TCDM_02057 (Tetratricopeptide repeat domain 39B), Trypanosoma cruzi

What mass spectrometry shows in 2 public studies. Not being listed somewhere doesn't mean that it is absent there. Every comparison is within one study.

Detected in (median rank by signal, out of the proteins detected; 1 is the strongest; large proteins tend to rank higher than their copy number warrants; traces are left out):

  cultured cells (Trypanosoma cruzi with Rattus norvegicus) | #180 of 3100 (1 study)
  cultured cells | #930 of 3400 (2 studies, 440 to 1400)

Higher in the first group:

  Trypanosoma cruzi Sylvio X10 amastigotes purified from infected H9-C2 cardiomyocyte cultures vs Trypanosoma cruzi Sylvio X10 epimastigotes from axenic culture | amastigotes vs epimastigotes | 2.1x (n=4)